G6PGH2, 6-phosphogluconate dehydrogenase, decarboxylating in Zea mays [A0A3L6FB42]

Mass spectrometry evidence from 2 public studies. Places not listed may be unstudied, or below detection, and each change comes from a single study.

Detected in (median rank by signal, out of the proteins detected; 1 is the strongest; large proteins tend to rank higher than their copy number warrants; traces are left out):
embryo | no. 730 of 1700 (1 study)

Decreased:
mature zygotic embryos of maize Tuxpeño VS-535 vs immature zygotic embryos of maize Tuxpeño VS-535; mature embryo vs immature embryo: quantified only in Immature embryo (n=3)
roots of greenhouse-grown maize plants inoculated with Andropogon virginicus soil rhizobiota; drought (40% field capacity) vs ambient moisture (80% field capacity), both with autoclaved inoculum: 1.6-fold (n=3)